**Polar metabolites in blood plasma from people with Down syndrome, positive-ion LC-MS**

EDTA plasma from people with trisomy 21 (Down syndrome) enrolled in a large cohort study was extracted with cold methanol, acetonitrile and water. Polar metabolites were then measured by reversed-phase LC-MS in positive ion mode.

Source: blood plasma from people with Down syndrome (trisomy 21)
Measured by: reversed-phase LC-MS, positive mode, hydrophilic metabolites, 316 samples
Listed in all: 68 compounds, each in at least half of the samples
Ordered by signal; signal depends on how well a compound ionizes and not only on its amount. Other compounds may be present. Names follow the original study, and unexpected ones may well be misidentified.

Compound,Found in
Leucine or Isoleucine,316/316
Phenylalanine,316/316
Carnitine,316/316
Valine,316/316
Tryptophan,316/316
Uric acid,316/316
Tyrosine,316/316
Proline,316/316
Glutamine,316/316
Alanine,316/316
Choline,316/316
CAR 2:0,316/316
Creatinine,316/316
Creatine,316/316
Lysine,316/316
Methionine,316/316
2-Oxoarginine,316/316
5-Oxoproline,316/316
N-Acetylornithine,298/316
Histidine,316/316
Threonine,316/316
Arginine,316/316
Ornithine,316/316
Glycine,316/316
trans-4-Hydroxyproline,316/316
Kynurenine,316/316
Serine,316/316
CAR 3:0,316/316
Indole,316/316
CAR 8:1,316/316
Hypoxanthine,316/316
Glutamic acid,316/316
Citrulline,316/316
Dimethylglycine,316/316
Asparagine,316/316
Allantoic acid,316/316
Cystine,316/316
Taurine,316/316
CAR 5:0,316/316
5-Hydroxyisouric acid,316/316
5-Hydroxyindoleacetic acid,316/316
S1P,316/316
CAR 8:0,316/316
Anthranilic acid,316/316
Picolinic acid,309/316
CAR 10:1,316/316
Pantothenic acid,316/316
Guanidoacetic acid,316/316
CAR 4:0,315/316
Xanthine,315/316
CAR 18:2,316/316
CAR 10:0,316/316
gamma-Glutamylalanine,316/316
Indole-3-acetic acid,316/316
N-Formylkynurenine,316/316
Indole-3-acetaldehyde,316/316
CAR 6:0,316/316
4-Acetamidobutanoic acid,315/316
Methionine sulfoxide,316/316
CAR 4:0;DC,316/316
Cysteine,316/316
CAR 5:0;OH,316/316
Sphinganine 1-phosphate,316/316
Guanine,261/316
CAR 5:1,315/316
Adenosine,281/316
Cysteinylglycine,316/316
AMP,315/316

Branched-chain and aromatic amino acids, free carnitine and uric acid give the strongest signals. Acetylcarnitine, choline and creatinine are also prominent.